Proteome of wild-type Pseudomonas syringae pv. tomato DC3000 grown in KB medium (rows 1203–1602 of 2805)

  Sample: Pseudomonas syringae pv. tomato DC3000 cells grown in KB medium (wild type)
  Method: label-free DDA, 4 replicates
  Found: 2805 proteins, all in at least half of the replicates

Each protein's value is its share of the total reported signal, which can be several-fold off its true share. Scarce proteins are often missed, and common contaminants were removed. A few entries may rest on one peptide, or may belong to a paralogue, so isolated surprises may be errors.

Rank	Gene or accession	Description	Amount (ppm)	Detected in
1203	PSPTO_1127	TIGR01777 family protein	100	4/4
1204	PSPTO_0926		100	4/4
1205	PSPTO_2107	Glycerophosphoryl diester phosphodiesterase, putative	100	4/4
1206	PSPTO_0358	ISPsy6, transposase	100	4/4
1207	PSPTO_0413	HDOD domain-containing protein	100	4/4
1208	PSPTO_1709		100	4/4
1209	PSPTO_2187	Solute-binding protein family 3/N-terminal domain-containing protein	100	4/4
1210	PSPTO_5064	Hydroxypyruvate isomerase, putative	100	4/4
1211	PSPTO_3995	Abortive infection protein, internal deletion	100	4/4
1212	PSPTO_5094	Acyl carrier protein, putative	100	4/4
1213	PSPTO_4476		100	4/4
1214	PSPTO_0037	Helicase domain protein	100	4/4
1215	PSPTO_3954	Glycine cleavage system transcriptional repressor	100	4/4
1216	PSPTO_1345		100	4/4
1217	PSPTO_0743	Oxidoreductase, short chain dehydrogenase/reductase family	100	4/4
1218	PSPTO_5033		100	4/4
1219	PSPTO_5009	Membrane protein, TIGR01666	100	4/4
1220	hisS	Histidine--tRNA ligase	100	4/4
1221	PSPTO_3883	Histidinol-phosphatase	100	4/4
1222	PSPTO_2399		100	4/4
1223	PSPTO_0686		100	4/4
1224	def1	Peptide deformylase 1	100	4/4
1225	PSPTO_5263		100	4/4
1226	PSPTO_5221		100	4/4
1227	msbA	ATP-dependent lipid A-core flippase	100	4/4
1228	PSPTO_1025	Membrane-bound lytic murein transglycosylase A	100	4/4
1229	PSPTO_3126	Malto-oligosyltrehalose trehalohydrolase	100	4/4
1230	glcB2	Malate synthase G 2	100	4/4
1231	PSPTO_0953	Fructose repressor FruR, putative	100	4/4
1232	PSPTO_5278	Formimidoylglutamase, putative	100	4/4
1233	PSPTO_5472	DNA-binding protein HU family	100	4/4
1234	PSPTO_4112	High-affinity branched-chain amino acid transport ATP-binding protein	99	4/4
1235	PSPTO_0827		99	4/4
1236	PSPTO_3127		99	4/4
1237	bpt	Aspartate/glutamate leucyltransferase	99	4/4
1238	PSPTO_0744	Thiolase family protein	99	4/4
1239	PSPTO_2685	Shikimate 5-dehydrogenase, putative	99	4/4
1240	PSPTO_2712	histidine kinase	99	4/4
1241	PSPTO_0991	Energy transducer TonB	99	4/4
1242	PSPTO_1645	Transcriptional regulator, MarR family	99	4/4
1243	PSPTO_0067		99	4/4
1244	PSPTO_3992	Bacterial virulence domain-containing protein	98	4/4
1245	PSPTO_1785	Uncharacterized protein	98	4/4
1246	PSPTO_5074	Tryptophan 2-monooxygenase	98	4/4
1247	PSPTO_4853	Type II/IV secretion system protein, putative	98	4/4
1248	PSPTO_0753	Bcr/CflA family efflux transporter	98	4/4
1249	PSPTO_4447	Intermembrane phospholipid transport system ATP-binding protein MlaF	98	4/4
1250	PSPTO_2342		98	4/4
1251	PSPTO_1927	Chemotaxis protein CheV, putative	98	4/4
1252	algA	Alginate biosynthesis protein AlgA	98	4/4
1253	PSPTO_0353		98	4/4
1254	PSPTO_4225		98	4/4
1255	mtnD	Acireductone dioxygenase	97	4/4
1256	PSPTO_0389	Lipoprotein, putative	97	4/4
1257	PSPTO_2117	Response regulator	97	4/4
1258	PSPTO_2286	Transcriptional regulator, GntR family	97	4/4
1259	PSPTO_2446	Metallo-beta-lactamase superfamily protein	97	4/4
1260	PSPTO_0410	L-threonine aldolase	96	4/4
1261	PSPTO_4169		96	4/4
1262	PSPTO_4987	Glycosyltransferase family 2 protein	96	4/4
1263	PSPTO_4149		96	4/4
1264	PSPTO_5222		96	4/4
1265	PSPTO_4687		96	4/4
1266	PSPTO_1101		96	4/4
1267	PSPTO_4772	DUF4062 domain-containing protein	96	4/4
1268	PSPTO_5176	RNA polymerase sigma-70 family protein	95	4/4
1269	PSPTO_1086		95	4/4
1270	PSPTO_5280		95	4/4
1271	fumC	Fumarate hydratase class II	95	4/4
1272	pdxJ	Pyridoxine 5'-phosphate synthase	95	4/4
1273	mnmA	tRNA-specific 2-thiouridylase MnmA	95	4/4
1274	PSPTO_0103		95	4/4
1275	PSPTO_0994	Carbonic anhydrase	95	4/4
1276	PSPTO_0066	Oxidative stress regulatory protein OxyR, putative	95	4/4
1277	PSPTO_4965	Ser/Thr protein phosphatase	94	4/4
1278	PSPTO_4457		94	4/4
1279	queA	S-adenosylmethionine:tRNA ribosyltransferase-isomerase	94	4/4
1280	ftsK	DNA translocase FtsK	93	4/4
1281	PSPTO_0677	dTDP-4-dehydrorhamnose reductase	93	4/4
1282	PSPTO_4381	DUF481 domain-containing protein	93	4/4
1283	PSPTO_3180	Lipoprotein, putative	93	4/4
1284	PSPTO_5245	Amino acid ABC transporter, periplasmic amino acid-binding protein	93	3/4
1285	PSPTO_0143	Uncharacterized protein	93	3/4
1286	PSPTO_0805		93	4/4
1287	PSPTO_3828		93	4/4
1288	PSPTO_1953	Flagellar protein FliT	93	4/4
1289	PSPTO_3925	Gas vesicle protein, putative	92	4/4
1290	PSPTO_3720	ABC-type dipeptide transporter	92	4/4
1291	rimM	Ribosome maturation factor RimM	92	4/4
1292	PSPTO_3264	Hydrolase, alpha/beta fold family	92	4/4
1293	tsaC	Threonylcarbamoyl-AMP synthase	92	4/4
1294	PSPTO_2775	Amino acid ABC transporter, periplasmic amino acid-binding protein	92	4/4
1295	PSPTO_4880	Precorrin-6x reductase, putative	92	4/4
1296	PSPTO_2063	Glutamine amidotransferase domain-containing protein	92	4/4
1297	PSPTO_0314	Iron ABC transporter, periplasmic iron-binding protein	92	4/4
1298	aroC	Chorismate synthase	91	4/4
1299	rnc	Ribonuclease 3	91	4/4
1300	PSPTO_2859	Tellurite resistance protein TerB	91	4/4
1301	PSPTO_1644		91	4/4
1302	PSPTO_0666	Uncharacterized protein	91	4/4
1303	PSPTO_1864	NADP-dependent 3-hydroxy acid dehydrogenase YdfG	90	4/4
1304	PSPTO_4978		90	4/4
1305	PSPTO_2060	DUF403 domain-containing protein	90	4/4
1306	PSPTO_0956	protein-N(pi)-phosphohistidine--D-fructose phosphotransferase	90	3/4
1307	rlmG	Ribosomal RNA large subunit methyltransferase G	90	4/4
1308	PSPTO_2113	DUF4404 family protein	90	4/4
1309	PSPTO_3386	KAP NTPase domain-containing protein	90	4/4
1310	PSPTO_2248	MoxR protein, putative	89	4/4
1311	dusA	tRNA-dihydrouridine(20/20a) synthase	89	4/4
1312	PSPTO_5101	Outer membrane lipoprotein carrier protein LolA	89	4/4
1313	PSPTO_1920	Aminotransferase, DegT/DnrJ/EryC1/StrS family	89	4/4
1314	PSPTO_4421		89	4/4
1315	PSPTO_3970		89	4/4
1316	gloB	Hydroxyacylglutathione hydrolase	89	4/4
1317	tsaD	tRNA N6-adenosine threonylcarbamoyltransferase	89	4/4
1318	PSPTO_3189	Aminoglycoside phosphotransferase domain-containing protein	89	4/4
1319	PSPTO_4434	GTP cyclohydrolase 1 type 2 homolog	88	4/4
1320	lpxA	Acyl-[acyl-carrier-protein]--UDP-N-acetylglucosamine O-acyltransferase	88	4/4
1321	pscA	Methyl-accepting chemotaxis protein PscA	88	4/4
1322	lpxD	UDP-3-O-acylglucosamine N-acyltransferase	88	4/4
1323	PSPTO_3256	Iron ABC transporter, periplasmic iron-binding protein, putative	88	4/4
1324	PSPTO_2347	Transcriptional regulator, TetR family	87	4/4
1325	PSPTO_1815		87	4/4
1326	PSPTO_4929		87	4/4
1327	PSPTO_1058	XACb0070 ribbon-helix-helix domain-containing protein	87	4/4
1328	PSPTO_1421		87	4/4
1329	PSPTO_0127		87	4/4
1330	PSPTO_2906		87	3/4
1331	PSPTO_0176	LysM domain protein	86	4/4
1332	PSPTO_1646	LysM domain protein	86	4/4
1333	PSPTO_1956		86	4/4
1334	PSPTO_1880	3-hydroxyisobutyrate dehydrogenase	86	4/4
1335	PSPTO_4833	histidine kinase	86	4/4
1336	PSPTO_3819		85	4/4
1337	PSPTO_2118	Anti-anti-sigma factor, putative	85	4/4
1338	PSPTO_3847	MotA/TolQ/ExbB proton channel family protein	85	4/4
1339	PSPTO_1527		85	4/4
1340	PSPTO_1600	ABC transporter, periplasmic substrate-binding protein, putative	85	4/4
1341	PSPTO_2368		85	4/4
1342	PSPTO_1499	diguanylate cyclase	85	4/4
1343	PSPTO_3564		85	4/4
1344	uvrB	UvrABC system protein B	85	4/4
1345	ubiD	3-octaprenyl-4-hydroxybenzoate carboxy-lyase	85	4/4
1346	PSPTO_0655	Major facilitator family transporter	85	4/4
1347	PSPTO_3084	Glutamine/glutamate ABC transporter, permease protein	84	4/4
1348	PSPTO_5067	4-hydroxybenzoyl-CoA thioesterase domain protein	84	4/4
1349	argA	Amino-acid acetyltransferase	84	4/4
1350	PSPTO_3508		84	4/4
1351	PSPTO_2146	Pyoverdine biosynthesis regulatory gene, putative	84	4/4
1352	PSPTO_0425	Peptidase M16 C-terminal domain-containing protein	84	4/4
1353	PSPTO_1284	TonB-dependent outer membrane heme receptor	84	4/4
1354	PSPTO_1111		84	4/4
1355	PSPTO_3660	Xanthine dehydrogenase, N-terminal subunit	84	4/4
1356	PSPTO_1794	Transcriptional regulator, LysR family	84	4/4
1357	hutI	Imidazolonepropionase	84	4/4
1358	PSPTO_1811	Sua5/YciO/YrdC/YwlC family protein	84	4/4
1359	PSPTO_1831		83	4/4
1360	PSPTO_2718	non-specific serine/threonine protein kinase	83	4/4
1361	PSPTO_4309		83	4/4
1362	PSPTO_2395	Transcriptional regulator, putative	83	4/4
1363	PSPTO_4443	STAS domain protein	83	4/4
1364	PSPTO_3008	Amino acid ABC transporter, periplasmic amino acid-binding protein	83	2/4
1365	PSPTO_0602	DUF805 domain-containing protein	83	4/4
1366	PSPTO_0398		83	4/4
1367	PSPTO_1688	Thioredoxin, putative	83	4/4
1368	PSPTO_1470	CBS domain protein	83	3/4
1369	PSPTO_1334	Methyl-accepting chemotaxis protein	83	4/4
1370	PSPTO_2475	Methyl-accepting chemotaxis protein	83	4/4
1371	PSPTO_3477	Uncharacterized protein	82	4/4
1372	PSPTO_2758	3-oxoacyl-[acyl-carrier-protein] reductase FabG	82	4/4
1373	PSPTO_2331	Deoxyguanosinetriphosphate triphosphohydrolase, putative	82	4/4
1374	PSPTO_4132	Repressor protein c2, putative	82	4/4
1375	PSPTO_1904	Membrane protein, putative	82	4/4
1376	PSPTO_0892	Autotransporter, putative	82	4/4
1377	PSPTO_5084		82	4/4
1378	PSPTO_3545	ThiJ/PfpI family protein	82	4/4
1379	PSPTO_4723	DUF1330 domain-containing protein	82	4/4
1380	PSPTO_3098	Methyl-accepting chemotaxis protein	82	4/4
1381	PSPTO_2596		82	4/4
1382	PSPTO_1879	Transcriptional regulator, LysR family	82	4/4
1383	PSPTO_3500	IolC protein	82	4/4
1384	PSPTO_3122		82	4/4
1385	PSPTO_2608	Sco1/SenC family protein	82	4/4
1386	PSPTO_0600	HIT family protein	81	4/4
1387	PSPTO_5240	Oxidoreductase, iron-sulfur-binding protein	81	4/4
1388	PSPTO_1169		81	4/4
1389	PSPTO_1135	Homocysteine S-methyltransferase family protein	81	4/4
1390	ttcA	tRNA-cytidine(32) 2-sulfurtransferase	81	4/4
1391	PSPTO_0895	Lipoprotein	81	4/4
1392	PSPTO_2216	4-hydroxybenzoyl-CoA thioesterase domain protein	81	4/4
1393	PSPTO_4172	Amino acid ABC transporter, permease protein	80	4/4
1394	PSPTO_1273	Membrane protein, putative	80	4/4
1395	PSPTO_4868	histidine kinase	80	4/4
1396	PSPTO_5193	Efflux transporter, RND family, MFP subunit	80	4/4
1397	PSPTO_5506	Acetyltransferase, GNAT family	80	3/4
1398	PSPTO_0502		80	4/4
1399	PSPTO_4911		80	4/4
1400	PSPTO_1740	Oxidoreductase, short chain dehydrogenase/reductase family	80	4/4
1401	PSPTO_5003		80	4/4
1402	PSPTO_2728	Peptidase, U7 family	79	4/4
1403	PSPTO_4640		79	4/4
1404	PSPTO_1065	DnaJ domain protein	79	4/4
1405	PSPTO_3128	Glycosyl hydrolase, family 13	79	4/4
1406	PSPTO_1830		79	4/4
1407	PSPTO_3958	Putative beta-barrel assembly-enhancing protease	79	4/4
1408	PSPTO_4760	DNA-binding protein	79	4/4
1409	PSPTO_2747		79	4/4
1410	PSPTO_2127	Universal stress protein family	79	4/4
1411	PSPTO_4203	Polysaccharide deacetylase family protein	79	4/4
1412	PSPTO_3574	TonB-dependent siderophore receptor, putative	79	4/4
1413	PSPTO_4550	Transcriptional regulator, GntR family	79	4/4
1414	PSPTO_4456	Nucleotide-binding protein PSPTO_4456	78	4/4
1415	PSPTO_0448	Glutathione S-transferase, putative	78	3/4
1416	PSPTO_0169		78	4/4
1417	PSPTO_3138	3-oxoadipate enol-lactone hydrolase	78	4/4
1418	PSPTO_1755	Glycosyl transferase, group 4 family protein	78	4/4
1419	PSPTO_0333	Conserved domain protein	78	4/4
1420	PSPTO_5172		78	4/4
1421	PSPTO_3145	Uncharacterized protein	78	4/4
1422	PSPTO_3825		78	4/4
1423	PSPTO_3287	D-isomer specific 2-hydroxyacid dehydrogenase family protein	77	4/4
1424	PSPTO_2052	Uncharacterized protein	77	4/4
1425	rimK	Probable alpha-L-glutamate ligase	77	4/4
1426	PSPTO_5356		77	4/4
1427	PSPTO_4807	Magnesium and cobalt efflux protein CorC	77	4/4
1428	PSPTO_1533		77	4/4
1429	copA	Copper resistance protein A homolog	77	4/4
1430	PSPTO_4954	HDOD domain-containing protein	77	4/4
1431	pcm	Protein-L-isoaspartate O-methyltransferase	77	4/4
1432	PSPTO_1846		77	4/4
1433	PSPTO_1422	Rrf2 family protein	77	4/4
1434	PSPTO_2345	Transporter, putative	76	4/4
1435	PSPTO_4997	Serine/threonine protein kinase	76	4/4
1436	PSPTO_3563		76	4/4
1437	allA	Ureidoglycolate lyase	76	4/4
1438	PSPTO_1984		76	4/4
1439	PSPTO_5644	Beta-ketoadipyl CoA thiolase	76	4/4
1440	PSPTO_1588	Uncharacterized protein	76	4/4
1441	PSPTO_2709	Tetrapyrrole methylase family protein	76	4/4
1442	PSPTO_0378	DNA-binding heavy metal response regulator	75	4/4
1443	PSPTO_1525	tRNA threonylcarbamoyladenosine dehydratase	75	4/4
1444	PSPTO_1931	Nuclear transport factor 2 family protein	75	4/4
1445	PSPTO_2806	Dienelactone hydrolase family protein	75	4/4
1446	PSPTO_1107	TPR domain protein	75	4/4
1447	PSPTO_0912	Methyl-accepting chemotaxis protein	74	4/4
1448	PSPTO_0856	RelA/SpoT domain-containing protein	74	4/4
1449	PSPTO_1071	Glycosyl transferase, group 2 family protein	74	4/4
1450	PSPTO_3691	Ea59 protein	74	4/4
1451	trmA	tRNA/tmRNA (uracil-C(5))-methyltransferase	74	4/4
1452	PSPTO_4333	MoxR protein, putative	74	4/4
1453	ubiB	Probable protein kinase UbiB	74	4/4
1454	PSPTO_4945	N-acetylmuramoyl-L-alanine amidase AmiC	74	4/4
1455	PSPTO_0451	Retropepsin-like aspartic endopeptidase domain-containing protein	74	4/4
1456	PSPTO_1118	Amine oxidase, flavin-containing protein	74	4/4
1457	PSPTO_0754	Zinc-type alcohol dehydrogenase-like protein	74	4/4
1458	PSPTO_1349	WGR domain-containing protein	74	4/4
1459	PSPTO_0371		73	4/4
1460	PSPTO_3927	Uncharacterized protein	73	4/4
1461	PSPTO_3781	Uncharacterized protein	73	4/4
1462	kdsB	3-deoxy-manno-octulosonate cytidylyltransferase	73	4/4
1463	nhaP2	K(+)/H(+) antiporter NhaP2	73	4/4
1464	PSPTO_0357		73	4/4
1465	PSPTO_0874	Nikkomycin biosynthesis domain protein	73	4/4
1466	rsmA	Ribosomal RNA small subunit methyltransferase A	73	4/4
1467	PSPTO_5311	Transcriptional regulator, TetR family	73	4/4
1468	PSPTO_5646	Uncharacterized protein	72	4/4
1469	PSPTO_4988	Spore protein YkvP/CgeB glycosyl transferase-like domain-containing protein	72	4/4
1470	PSPTO_1416		72	4/4
1471	PSPTO_3149	Cobaltochelatase subunit CobN	72	4/4
1472	PSPTO_3783	DUF2491 family protein	72	4/4
1473	apt	Adenine phosphoribosyltransferase	72	4/4
1474	PSPTO_5129		72	3/4
1475	PSPTO_5328	Peptidase, M23/M37 family	72	4/4
1476	PSPTO_5264	Lipoprotein, putative	72	4/4
1477	PSPTO_3495	IolD protein	72	4/4
1478	dapF	Diaminopimelate epimerase	72	4/4
1479	pvdQ	Acyl-homoserine lactone acylase PvdQ	72	4/4
1480	PSPTO_5469	Uncharacterized protein	71	4/4
1481	PSPTO_3229	Filamentous hemagglutinin, intein-containing, putative	71	4/4
1482	PSPTO_4959	Lipoprotein, putative	71	4/4
1483	PSPTO_0187	HdtS protein	71	4/4
1484	nrdR	Transcriptional repressor NrdR	70	4/4
1485	rsmJ	Ribosomal RNA small subunit methyltransferase J	70	4/4
1486	PSPTO_0429		70	4/4
1487	hisE	Phosphoribosyl-ATP pyrophosphatase	70	4/4
1488	ybeY	Endoribonuclease YbeY	70	4/4
1489	glmU	Bifunctional protein GlmU	70	4/4
1490	PSPTO_4176	Sigma-54 dependent transcriptional regulator/response regulator	70	4/4
1491	rpmE2	Large ribosomal subunit protein bL31B	70	4/4
1492	udh	Uronate dehydrogenase	70	4/4
1493	PSPTO_1841	Threonine aldolase, low-specificity	70	4/4
1494	tpm	Thiopurine S-methyltransferase	69	4/4
1495	panB	3-methyl-2-oxobutanoate hydroxymethyltransferase	69	4/4
1496	PSPTO_4414		69	4/4
1497	PSPTO_3784	Potassium channel protein, putative	69	3/4
1498	rsmH	Ribosomal RNA small subunit methyltransferase H	69	4/4
1499	PSPTO_5002		69	4/4
1500	PSPTO_5020	Acyl-CoA dehydrogenase family protein	69	4/4
1501	PSPTO_5507	Acetyltransferase, GNAT family	68	4/4
1502	PSPTO_0237		68	4/4
1503	PSPTO_4798	hydroxymethylpyrimidine kinase	68	4/4
1504	PSPTO_3082	Glutamine/glutamate ABC transporter, periplasmic glutamine/glutamate-binding protein	68	4/4
1505	PSPTO_3570	Acetyltransferase, GNAT family	68	4/4
1506	PSPTO_5424	Sigma-54 dependent transcriptional regulator	68	4/4
1507	PSPTO_0597	OsmC/Ohr family protein	68	4/4
1508	PSPTO_0424	Ribosomal RNA small subunit methyltransferase D	68	4/4
1509	PSPTO_0428		67	4/4
1510	PSPTO_4488		67	4/4
1511	PSPTO_1764	Protein-arginine rhamnosyltransferase	67	4/4
1512	PSPTO_4173	Glutamate/aspartate import permease protein GltK	67	4/4
1513	PSPTO_0893	Outer membrane protein P1, putative	67	4/4
1514	PSPTO_0563	Polyamine ABC transporter, periplasmic polyamine-binding protein	67	4/4
1515	PSPTO_2671	Transcriptional regulator, GntR family	67	4/4
1516	rsmG	Ribosomal RNA small subunit methyltransferase G	67	4/4
1517	PSPTO_5391	Outer membrane porin, OprD family	67	4/4
1518	PSPTO_1001	Alkaline phosphatase family protein	66	4/4
1519	PSPTO_0556	Nucleotidyltransferase family protein	66	4/4
1520	PSPTO_2057	Regulator of ribonuclease activity B domain-containing protein	66	4/4
1521	PSPTO_3176	Neutral metalloproteinase	66	4/4
1522	hemE	Uroporphyrinogen decarboxylase	66	4/4
1523	PSPTO_1038	Uncharacterized protein	66	4/4
1524	PSPTO_1741		65	4/4
1525	PSPTO_3033	Twitching motility protein	65	4/4
1526	PSPTO_5182	Cystine ABC transporter, ATP-binding protein, putative	65	4/4
1527	PSPTO_1919	SAM-dependent methyltransferase	65	4/4
1528	PSPTO_1336	Transcriptional regulator, ArsR family	65	4/4
1529	PSPTO_2877	Sulfatase-modifying factor enzyme-like domain-containing protein	65	4/4
1530	PSPTO_4977	Outer membrane efflux protein TolC, putative	65	4/4
1531	PSPTO_0297	Uncharacterized protein	65	4/4
1532	PSPTO_3457	Short-chain fatty acid transporter	65	4/4
1533	PSPTO_1716	Alpha-ribazole-5'-phosphate phosphatase, putative	64	4/4
1534	PSPTO_1950	Flagellin FlaG, putative	64	4/4
1535	PSPTO_2874	PpkA-related protein	64	4/4
1536	PSPTO_3899	Acyltransferase family protein	64	4/4
1537	PSPTO_2310		64	4/4
1538	cobQ	Cobyric acid synthase	64	4/4
1539	PSPTO_2032	Glutathione S-transferase family protein	64	4/4
1540	PSPTO_0323		63	4/4
1541	PSPTO_4575		63	4/4
1542	PSPTO_2319	Resolvase, putative	63	4/4
1543	PSPTO_1966		63	4/4
1544	PSPTO_4892	L-methionine sulfoximine/L-methionine sulfone acetyltransferase	63	4/4
1545	PSPTO_3780	Glutathionylspermidine synthase family protein	63	4/4
1546	PSPTO_2215		62	4/4
1547	PSPTO_0335	histidine kinase	62	4/4
1548	PSPTO_1620	VacJ family lipoprotein	62	4/4
1549	hutH	Histidine ammonia-lyase	62	4/4
1550	PSPTO_1030		62	4/4
1551	PSPTO_1828	Arginine ABC transporter permease protein ArtM	62	4/4
1552	PSPTO_3119	Trehalase	61	4/4
1553	PSPTO_0464	Glycine betaine/L-proline ABC transporter, periplasmic substrate-binding protein	61	4/4
1554	PSPTO_0157		61	4/4
1555	trpD	Anthranilate phosphoribosyltransferase	61	4/4
1556	mtnC	Enolase-phosphatase E1	61	4/4
1557	PSPTO_1946	Glycosyl transferase, group 2 family protein	61	4/4
1558	PSPTO_4709		61	4/4
1559	PSPTO_3498	IolB protein	61	4/4
1560	PSPTO_0988	Chromosome partitioning protein ParA	61	4/4
1561	PSPTO_5156		61	4/4
1562	PSPTO_5479	Transporter, putative	61	4/4
1563	PSPTO_2458	GAD-like domain protein	61	4/4
1564	PSPTO_1116		61	4/4
1565	prfC	Peptide chain release factor 3	61	4/4
1566	PSPTO_0180		61	4/4
1567	PSPTO_5192	Efflux transporter, RND family, MFP subunit	61	4/4
1568	PSPTO_3294	Metal-pseudopaline receptor CntO	60	4/4
1569	PSPTO_5031		60	4/4
1570	PSPTO_0206	Antitoxin Xre/MbcA/ParS-like toxin-binding domain-containing protein	60	4/4
1571	PSPTO_0236	EAL domain protein	60	4/4
1572	prfA	Peptide chain release factor 1	60	4/4
1573	PSPTO_4754	HEPN AbiJ-N-terminal domain-containing protein	60	4/4
1574	PSPTO_2662	D-malate dehydrogenase (decarboxylating)	60	4/4
1575	PSPTO_2972	Nitronate monooxygenase	60	4/4
1576	PSPTO_1859		60	4/4
1577	PSPTO_2209	Dienelactone hydrolase family protein	60	4/4
1578	PSPTO_1121		60	4/4
1579	PSPTO_0601	Oxidoreductase, short chain dehydrogenase/reductase family	60	4/4
1580	PSPTO_4824		60	4/4
1581	PSPTO_1088	DUF1016 domain-containing protein	60	4/4
1582	PSPTO_2998	VirK protein	60	4/4
1583	cysS	Cysteine--tRNA ligase	59	4/4
1584	PSPTO_4461		59	4/4
1585	PSPTO_5050		59	4/4
1586	PSPTO_1087	Type I restriction-modification system, S subunit	59	4/4
1587	PSPTO_1971		59	4/4
1588	PSPTO_2406	Rrf2 family transcriptional regulator	59	4/4
1589	PSPTO_4126	Uncharacterized protein	59	4/4
1590	PSPTO_4496		59	4/4
1591	PSPTO_1958		59	4/4
1592	PSPTO_2005	Conserved domain protein	59	4/4
1593	metXS	Homoserine O-succinyltransferase	59	4/4
1594	pncB	Nicotinate phosphoribosyltransferase	59	4/4
1595	PSPTO_4898		59	4/4
1596	ureA	Urease subunit gamma	59	4/4
1597	PSPTO_5487	Phosphate-binding protein	59	4/4
1598	yidC	Membrane protein insertase YidC	58	4/4
1599	PSPTO_0129		58	4/4
1600	PSPTO_0942		58	4/4
1601	PSPTO_1305	diguanylate cyclase	58	4/4
1602	PSPTO_4025	Transcriptional regulator, LysR family	58	4/4